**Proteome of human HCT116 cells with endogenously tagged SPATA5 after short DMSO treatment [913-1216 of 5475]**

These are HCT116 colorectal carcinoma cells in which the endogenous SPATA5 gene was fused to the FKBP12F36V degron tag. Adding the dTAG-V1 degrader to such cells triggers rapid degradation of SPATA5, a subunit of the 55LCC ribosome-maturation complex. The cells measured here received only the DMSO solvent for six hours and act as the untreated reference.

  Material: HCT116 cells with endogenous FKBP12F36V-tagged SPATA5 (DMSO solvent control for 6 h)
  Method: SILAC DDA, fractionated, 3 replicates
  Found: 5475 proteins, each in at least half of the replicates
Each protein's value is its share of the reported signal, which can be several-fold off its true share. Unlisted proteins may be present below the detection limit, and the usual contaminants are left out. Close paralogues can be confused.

Gene name	Name	Amount (%)	Seen in
RDX	Radixin	0.022	3/3
WDR43	WD repeat-containing protein 43	0.022	3/3
PACSIN2	Protein kinase C and casein kinase substrate in neurons protein 2	0.022	3/3
ROCK2	Rho-associated protein kinase 2	0.022	3/3
ITPRID2	Protein ITPRID2	0.022	3/3
NDUFA9	NADH dehydrogenase [ubiquinone] 1 alpha subcomplex subunit 9, mitochondrial	0.022	3/3
RALY	RNA-binding protein Raly	0.022	3/3
OPA1	Dynamin-like GTPase OPA1, mitochondrial	0.022	3/3
TBL2	Transducin beta-like protein 2	0.022	3/3
PWP2	Periodic tryptophan protein 2 homolog	0.022	3/3
PPP1R12A	Protein phosphatase 1 regulatory subunit 12A	0.022	3/3
NOC2L	Nucleolar complex protein 2 homolog	0.022	3/3
EIF4E	Eukaryotic translation initiation factor 4E	0.022	3/3
CRYZ	Quinone oxidoreductase	0.022	3/3
HPCAL1/HPCA	Hippocalcin-like protein 1	0.022	3/3
IDH2	Isocitrate dehydrogenase [NADP], mitochondrial	0.022	3/3
CLINT1	Clathrin interactor 1	0.022	3/3
PPID	Peptidyl-prolyl cis-trans isomerase D	0.022	3/3
SNRPA1	U2 small nuclear ribonucleoprotein A'	0.022	3/3
ADSL	Adenylosuccinate lyase	0.022	3/3
ALCAM	CD166 antigen	0.022	3/3
ABHD11	sn-1-specific diacylglycerol lipase ABHD11	0.022	3/3
HMOX2	Heme oxygenase 2	0.022	3/3
UMPS	Uridine 5'-monophosphate synthase	0.022	3/3
RFC4	Replication factor C subunit 4	0.022	3/3
PTK7	Inactive tyrosine-protein kinase 7	0.022	3/3
NDUFA13	NADH dehydrogenase [ubiquinone] 1 alpha subcomplex subunit 13	0.022	3/3
TCERG1	Transcription elongation regulator 1	0.022	3/3
SCFD1	Sec1 family domain-containing protein 1	0.022	3/3
RPS8	Small ribosomal subunit protein eS8	0.022	3/3
PSME2	Proteasome activator complex subunit 2	0.022	3/3
BAIAP2	BAR/IMD domain-containing adapter protein 2	0.022	3/3
UFD1	Ubiquitin recognition factor in ER-associated degradation protein 1	0.022	3/3
PSMB7	Proteasome subunit beta type-7	0.022	3/3
DDX6	Probable ATP-dependent RNA helicase DDX6	0.022	3/3
COMT	Catechol O-methyltransferase	0.022	3/3
CDCP1	CUB domain-containing protein 1	0.022	3/3
GLS	Glutaminase kidney isoform, mitochondrial	0.022	3/3
SMARCA5	SWI/SNF-related matrix-associated actin-dependent regulator of chromatin subfamily A member 5	0.022	3/3
NDUFAB1	Acyl carrier protein, mitochondrial	0.022	3/3
PRRC2C	Protein PRRC2C	0.022	3/3
TUBB4A	Tubulin beta-4A chain	0.021	3/3
PPAT	Amidophosphoribosyltransferase	0.021	3/3
PELP1	Proline-, glutamic acid- and leucine-rich protein 1	0.021	3/3
SUGT1	Protein SGT1 homolog	0.021	3/3
PAK2	Serine/threonine-protein kinase PAK 2	0.021	3/3
PDLIM7	PDZ and LIM domain protein 7	0.021	3/3
ERP44	Endoplasmic reticulum resident protein 44	0.021	3/3
AK3	GTP:AMP phosphotransferase AK3, mitochondrial	0.021	3/3
DDX27	Probable ATP-dependent RNA helicase DDX27	0.021	3/3
SRSF9	Serine/arginine-rich splicing factor 9	0.021	3/3
TWF2	Twinfilin-2	0.021	3/3
NIPSNAP1	Protein NipSnap homolog 1	0.021	3/3
CDK1	Cyclin-dependent kinase 1	0.021	3/3
LSM4	U6 snRNA-associated Sm-like protein LSm4	0.021	3/3
ACTR3	Actin-related protein 3	0.021	3/3
CMPK1	UMP-CMP kinase	0.021	3/3
CLUH	Clustered mitochondria protein homolog	0.021	3/3
BRIX1	Ribosome biogenesis protein BRX1 homolog	0.021	3/3
FN1	Fibronectin	0.021	3/3
RPL21	Large ribosomal subunit protein eL21	0.021	3/3
PTGES2	Prostaglandin E synthase 2	0.021	3/3
RRP9	U3 small nucleolar RNA-interacting protein 2	0.021	3/3
CPT1A	Carnitine O-palmitoyltransferase 1, liver isoform	0.021	3/3
PSMD8	26S proteasome non-ATPase regulatory subunit 8	0.021	3/3
UBE2M	NEDD8-conjugating enzyme Ubc12	0.021	3/3
TCEA1	Transcription elongation factor A protein 1	0.021	3/3
ADIRF	Adipogenesis regulatory factor	0.021	3/3
UQCRH/UQCRHL	Cytochrome b-c1 complex subunit 6, mitochondrial	0.021	3/3
WDR36	WD repeat-containing protein 36	0.021	3/3
NDUFB10	NADH dehydrogenase [ubiquinone] 1 beta subcomplex subunit 10	0.021	3/3
PGLS	6-phosphogluconolactonase	0.021	3/3
HDHD5	Haloacid dehalogenase-like hydrolase domain-containing 5	0.021	3/3
ACACA	Acetyl-CoA carboxylase 1	0.021	3/3
TFG	Protein TFG	0.021	3/3
FXR1	RNA-binding protein FXR1	0.021	3/3
PKP3	Plakophilin-3	0.021	3/3
SPR	Sepiapterin reductase	0.021	3/3
JPT1	Jupiter microtubule associated homolog 1	0.021	3/3
USP10	Ubiquitin carboxyl-terminal hydrolase 10	0.021	3/3
ETHE1	Persulfide dioxygenase ETHE1, mitochondrial	0.021	3/3
BZW2	eIF5-mimic protein 1	0.021	3/3
RPA1	Replication protein A 70 kDa DNA-binding subunit	0.021	3/3
FAU	Ubiquitin-like FUBI-ribosomal protein eS30 fusion protein	0.021	3/3
RAB5C	Ras-related protein Rab-5C	0.021	3/3
CAV1	Caveolin-1	0.021	3/3
SDHB	Succinate dehydrogenase [ubiquinone] iron-sulfur subunit, mitochondrial	0.021	3/3
ERO1A	ERO1-like protein alpha	0.02	3/3
FKBP5	Peptidyl-prolyl cis-trans isomerase FKBP5	0.02	3/3
PDCD5	Programmed cell death protein 5	0.02	3/3
DNAJB11	DnaJ homolog subfamily B member 11	0.02	3/3
PRPF6	Pre-mRNA-processing factor 6	0.02	3/3
ANXA7	Annexin A7	0.02	3/3
PABPN1	Polyadenylate-binding protein 2	0.02	3/3
PALLD	Palladin	0.02	3/3
MYG1	MYG1 exonuclease	0.02	3/3
TXNDC17	Thioredoxin domain-containing protein 17	0.02	3/3
PPIF	Peptidyl-prolyl cis-trans isomerase F, mitochondrial	0.02	3/3
ITGA2	Integrin alpha-2	0.02	3/3
SOD2	Superoxide dismutase [Mn], mitochondrial	0.02	3/3
EPCAM	Epithelial cell adhesion molecule	0.02	3/3
ACADSB	Short/branched chain specific acyl-CoA dehydrogenase, mitochondrial	0.02	3/3
SLC25A1	Tricarboxylate transport protein, mitochondrial	0.02	3/3
RBM39	RNA-binding protein 39	0.02	3/3
CPSF6	Cleavage and polyadenylation specificity factor subunit 6	0.02	3/3
S100A14	Protein S100-A14	0.02	3/3
GAPVD1	GTPase-activating protein and VPS9 domain-containing protein 1	0.02	3/3
GNL2	Nucleolar GTP-binding protein 2	0.02	3/3
ADH5	Alcohol dehydrogenase class-3	0.02	3/3
CAPZA1	F-actin-capping protein subunit alpha-1	0.02	3/3
U2AF1/U2AF1L4	Splicing factor U2AF 35 kDa subunit	0.02	3/3
PFDN5	Prefoldin subunit 5	0.02	3/3
ATL3	Atlastin-3	0.02	3/3
POLR2B	DNA-directed RNA polymerase II subunit RPB2	0.02	3/3
SCP2	Sterol carrier protein 2	0.02	3/3
SKP1	S-phase kinase-associated protein 1	0.02	3/3
AATF	Protein AATF	0.02	3/3
HSD17B12	Very-long-chain 3-oxoacyl-CoA reductase	0.02	3/3
BMS1	Ribosome biogenesis protein BMS1 homolog	0.02	3/3
PPP3CA	Protein phosphatase 3 catalytic subunit alpha	0.02	3/3
AP3B1	AP-3 complex subunit beta-1	0.02	3/3
VTA1	Vacuolar protein sorting-associated protein VTA1 homolog	0.02	3/3
USP39	Ubiquitin carboxyl-terminal hydrolase 39	0.02	3/3
NXN	Nucleoredoxin	0.02	3/3
EGFR	Epidermal growth factor receptor	0.02	3/3
MYO1B	Unconventional myosin-Ib	0.02	3/3
UNC45A	Protein unc-45 homolog A	0.02	3/3
APMAP	Adipocyte plasma membrane-associated protein	0.02	3/3
PSIP1	PC4 and SFRS1-interacting protein	0.019	3/3
SEC23A	Protein transport protein Sec23A	0.019	3/3
RBM28	RNA-binding protein 28	0.019	3/3
PFDN2	Prefoldin subunit 2	0.019	3/3
FAF2	FAS-associated factor 2	0.019	3/3
PTPN1	Tyrosine-protein phosphatase non-receptor type 1	0.019	3/3
MPRIP	Myosin phosphatase Rho-interacting protein	0.019	3/3
ATP5ME	ATP synthase F(0) complex subunit e, mitochondrial	0.019	3/3
NOP14	Nucleolar protein 14	0.019	3/3
MRPL44	Large ribosomal subunit protein mL44	0.019	3/3
PDHB	Pyruvate dehydrogenase E1 component subunit beta, mitochondrial	0.019	3/3
TXNL1	Thioredoxin-like protein 1	0.019	3/3
COPS4	COP9 signalosome complex subunit 4	0.019	3/3
DPYSL2	Dihydropyrimidinase-related protein 2	0.019	3/3
SARS2	Serine--tRNA ligase, mitochondrial	0.019	3/3
EIF5	Eukaryotic translation initiation factor 5	0.019	3/3
ARHGEF1	Rho guanine nucleotide exchange factor 1	0.019	3/3
SRP9	Signal recognition particle 9 kDa protein	0.019	3/3
DCTN4	Dynactin subunit 4	0.019	3/3
SERPINB6	Serpin B6	0.019	3/3
PRPF40A	Pre-mRNA-processing factor 40 homolog A	0.019	3/3
HP1BP3	Heterochromatin protein 1-binding protein 3	0.019	3/3
LAMP1	Lysosome-associated membrane glycoprotein 1	0.019	3/3
GATD3	Glutamine amidotransferase-like class 1 domain-containing protein 3, mitochondrial	0.019	3/3
RPL29	Large ribosomal subunit protein eL29	0.019	3/3
RPL35A	Large ribosomal subunit protein eL33	0.019	3/3
FDPS	Farnesyl pyrophosphate synthase	0.019	3/3
TFAM	Transcription factor A, mitochondrial	0.019	3/3
MPST	3-mercaptopyruvate sulfurtransferase	0.019	3/3
DTYMK	Thymidylate kinase	0.019	3/3
LARP1	La-related protein 1	0.019	3/3
IPO4	Importin-4	0.019	3/3
NLN	Neurolysin, mitochondrial	0.019	3/3
NUP133	Nuclear pore complex protein Nup133	0.019	3/3
MRPS35	Small ribosomal subunit protein mS35	0.019	3/3
EXOSC10	Exosome complex component 10	0.019	3/3
HCFC1	Host cell factor 1	0.019	3/3
SGTA	Small glutamine-rich tetratricopeptide repeat-containing protein alpha	0.019	3/3
SLC25A24	Mitochondrial adenyl nucleotide antiporter SLC25A24	0.019	3/3
HIBCH	3-hydroxyisobutyryl-CoA hydrolase, mitochondrial	0.019	3/3
BCCIP	BRCA2 and CDKN1A-interacting protein	0.019	3/3
METAP2	Methionine aminopeptidase 2	0.019	3/3
PRRC2A	Protein PRRC2A	0.019	3/3
H1-2/H1-3	Histone H1.2	0.019	3/3
SACM1L	Phosphatidylinositol-3-phosphatase SAC1	0.019	3/3
CORO1B	Coronin-1B	0.019	3/3
UBE2K	Ubiquitin-conjugating enzyme E2 K	0.019	3/3
S100A13	Protein S100-A13	0.019	3/3
SSR4	Translocon-associated protein subunit delta	0.018	3/3
ECI1	Enoyl-CoA delta isomerase 1, mitochondrial	0.018	3/3
MRPL4	Large ribosomal subunit protein uL4m	0.018	3/3
UQCRQ	Cytochrome b-c1 complex subunit 8	0.018	3/3
TAF15	TATA-binding protein-associated factor 2N	0.018	3/3
CD9	CD9 antigen	0.018	3/3
PTMS	Parathymosin	0.018	3/3
BOLA2	BolA-like protein 2	0.018	3/3
PSMD4	26S proteasome non-ATPase regulatory subunit 4	0.018	3/3
NOL6	Nucleolar protein 6	0.018	3/3
UBQLN1	Ubiquilin-1	0.018	3/3
CYFIP1	Cytoplasmic FMR1-interacting protein 1	0.018	3/3
ITPA	Inosine triphosphate pyrophosphatase	0.018	3/3
RBM12	RNA-binding protein 12	0.018	3/3
TRIP10	Cdc42-interacting protein 4	0.018	3/3
DNAJC8	DnaJ homolog subfamily C member 8	0.018	3/3
REEP5	Receptor expression-enhancing protein 5	0.018	3/3
CNN3	Calponin-3	0.018	3/3
XPO5	Exportin-5	0.018	3/3
NDUFA5	NADH dehydrogenase [ubiquinone] 1 alpha subcomplex subunit 5	0.018	3/3
AKR7A2	Aflatoxin B1 aldehyde reductase member 2	0.018	3/3
SNRPB/SNRPN	Small nuclear ribonucleoprotein-associated proteins B and B'	0.018	3/3
ITGA6	Integrin alpha-6	0.018	3/3
NUP54	Nucleoporin p54	0.018	3/3
CSNK2B	Casein kinase II subunit beta	0.018	3/3
EMG1	Ribosomal RNA small subunit methyltransferase NEP1	0.018	3/3
GALK1	Galactokinase	0.018	3/3
NSUN5	28S rRNA (cytosine-C(5))-methyltransferase	0.018	3/3
MTREX	Exosome RNA helicase MTR4	0.018	3/3
ACADM	Medium-chain specific acyl-CoA dehydrogenase, mitochondrial	0.018	3/3
POLDIP3	Polymerase delta-interacting protein 3	0.018	3/3
SNRPG/SNRPGP15	Small nuclear ribonucleoprotein G	0.018	3/3
CTSB	Cathepsin B	0.018	3/3
RPL22L1	Ribosomal protein eL22-like	0.017	3/3
VBP1	Prefoldin subunit 3	0.017	3/3
BAZ1B	Tyrosine-protein kinase BAZ1B	0.017	3/3
RPF2	Ribosome production factor 2 homolog	0.017	3/3
DNAJC3	DnaJ homolog subfamily C member 3	0.017	3/3
ALDH9A1	4-trimethylaminobutyraldehyde dehydrogenase	0.017	3/3
TSNAX	Translin-associated protein X	0.017	3/3
EIF1	Eukaryotic translation initiation factor 1	0.017	3/3
POLR1C	DNA-directed RNA polymerases I and III subunit RPAC1	0.017	3/3
MAVS	Mitochondrial antiviral-signaling protein	0.017	3/3
PSMB6	Proteasome subunit beta type-6	0.017	3/3
SAMHD1	Deoxynucleoside triphosphate triphosphohydrolase SAMHD1	0.017	3/3
PPA2	Inorganic pyrophosphatase 2, mitochondrial	0.017	3/3
IPO9	Importin-9	0.017	3/3
DIABLO	Diablo IAP-binding mitochondrial protein	0.017	3/3
MDN1	Midasin	0.017	3/3
ALPP	Alkaline phosphatase, placental type	0.017	3/3
HMGN1	Non-histone chromosomal protein HMG-14	0.017	3/3
GNB1	Guanine nucleotide-binding protein G(I)/G(S)/G(T) subunit beta-1	0.017	3/3
COPS2	COP9 signalosome complex subunit 2	0.017	3/3
ACAT2	Acetyl-CoA acetyltransferase, cytosolic	0.017	3/3
CDH1	Cadherin-1	0.017	3/3
GRWD1	Glutamate-rich WD repeat-containing protein 1	0.017	3/3
PRPF31	U4/U6 small nuclear ribonucleoprotein Prp31	0.017	3/3
LMAN1	Protein ERGIC-53	0.017	3/3
GAA	Lysosomal alpha-glucosidase	0.017	3/3
AP1B1	AP-1 complex subunit beta-1	0.017	3/3
GORASP2	Golgi reassembly-stacking protein 2	0.017	3/3
MRPS31	Small ribosomal subunit protein mS31	0.017	3/3
DAD1	Dolichyl-diphosphooligosaccharide--protein glycosyltransferase subunit DAD1	0.017	3/3
PSMB4	Proteasome subunit beta type-4	0.017	3/3
MMS19	MMS19 nucleotide excision repair protein homolog	0.017	3/3
TUBA4A	Tubulin alpha-4A chain	0.017	3/3
HNRNPDL	Heterogeneous nuclear ribonucleoprotein D-like	0.017	3/3
MRPS9	Small ribosomal subunit protein uS9m	0.017	3/3
TRA2B	Transformer-2 protein homolog beta	0.017	3/3
ADK	Adenosine kinase	0.017	3/3
XPNPEP1	Xaa-Pro aminopeptidase 1	0.017	3/3
LUC7L3	Luc7-like protein 3	0.017	3/3
FAM162A	Protein FAM162A	0.017	3/3
YTHDF2	YTH domain-containing family protein 2	0.017	3/3
OSBP	Oxysterol-binding protein 1	0.017	3/3
RFC2	Replication factor C subunit 2	0.017	3/3
LGALS3BP	Galectin-3-binding protein	0.017	3/3
G3BP2	Ras GTPase-activating protein-binding protein 2	0.017	3/3
CCDC86	Coiled-coil domain-containing protein 86	0.017	3/3
COPE	Coatomer subunit epsilon	0.017	3/3
ACAA1	3-ketoacyl-CoA thiolase, peroxisomal	0.017	3/3
UQCRB	Cytochrome b-c1 complex subunit 7	0.017	3/3
LACTB2	Endoribonuclease LACTB2	0.017	3/3
PSPH	Phosphoserine phosphatase	0.017	3/3
TUBA1C	Tubulin alpha-1C chain	0.017	2/3
TMED9	Transmembrane emp24 domain-containing protein 9	0.017	3/3
SLC7A5	Large neutral amino acids transporter small subunit 1	0.017	3/3
NAP1L4	Nucleosome assembly protein 1-like 4	0.017	3/3
ANP32E	Acidic leucine-rich nuclear phosphoprotein 32 family member E	0.017	3/3
HLA-A	HLA class I histocompatibility antigen, A alpha chain	0.017	3/3
TECR	Very-long-chain enoyl-CoA reductase	0.017	3/3
HIP1R	Huntingtin-interacting protein 1-related protein	0.017	3/3
UTP4	U3 small nucleolar RNA-associated protein 4 homolog	0.017	3/3
MAGOHB	Protein mago nashi homolog 2	0.017	3/3
SNX2	Sorting nexin-2	0.017	3/3
PUS1	Pseudouridylate synthase 1 homolog	0.016	3/3
PRKAR1A	cAMP-dependent protein kinase type I-alpha regulatory subunit	0.016	3/3
UTP15	U3 small nucleolar RNA-associated protein 15 homolog	0.016	3/3
RAB6A	Ras-related protein Rab-6A	0.016	3/3
DIAPH1	Protein diaphanous homolog 1	0.016	3/3
MSH6	DNA mismatch repair protein Msh6	0.016	3/3
PAPSS1	Bifunctional 3'-phosphoadenosine 5'-phosphosulfate synthase 1	0.016	3/3
SEC61B	Protein transport protein Sec61 subunit beta	0.016	3/3
DSTN	Destrin	0.016	3/3
BAG2	BAG family molecular chaperone regulator 2	0.016	3/3
FKBP3	Peptidyl-prolyl cis-trans isomerase FKBP3	0.016	3/3
RPS24	Small ribosomal subunit protein eS24	0.016	3/3
TUBB3	Tubulin beta-3 chain	0.016	3/3
STAT1	Signal transducer and activator of transcription 1-alpha/beta	0.016	3/3
RBM8A	RNA-binding protein 8A	0.016	3/3
HUWE1	E3 ubiquitin-protein ligase HUWE1	0.016	3/3
PDAP1	28 kDa heat- and acid-stable phosphoprotein	0.016	3/3
MED12	Mediator of RNA polymerase II transcription subunit 12	0.016	3/3
SNX3	Sorting nexin-3	0.016	3/3
SYMPK	Symplekin	0.016	3/3
MRTO4	mRNA turnover protein 4 homolog	0.016	3/3
ATP6V1C1	V-type proton ATPase subunit C 1	0.016	3/3
SNRNP40	U5 small nuclear ribonucleoprotein 40 kDa protein	0.016	3/3
RPS27L	Ribosomal protein eS27-like	0.016	3/3
HMBS	Porphobilinogen deaminase	0.016	3/3
ECH1	Delta(3,5)-Delta(2,4)-dienoyl-CoA isomerase, mitochondrial	0.016	3/3
ATP6V1B2	V-type proton ATPase subunit B, brain isoform	0.016	3/3
GTF2I	General transcription factor II-I	0.016	3/3
MRPS23	Small ribosomal subunit protein mS23	0.016	3/3
MACF1	Microtubule actin crosslinking factor 1	0.016	3/3
MRPL15	Large ribosomal subunit protein uL15m	0.016	3/3
IST1	IST1 homolog	0.016	3/3
CIAPIN1	Anamorsin	0.016	3/3